## Homo sapiens Epidermal growth factor-like protein 6 (EGFL6)

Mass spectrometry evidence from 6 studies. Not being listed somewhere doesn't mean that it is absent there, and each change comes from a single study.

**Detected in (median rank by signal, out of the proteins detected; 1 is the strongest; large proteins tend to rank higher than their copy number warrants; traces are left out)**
midbrain organoids; #1600 of 6300 (1 study)
tear fluid; #1200 of 2400 (2 studies, 950 to 1400)
cerebral organoids; #3400 of 6900 (2 studies, 2700 to 4100)
HUVEC; #3800 of 6500 (1 study)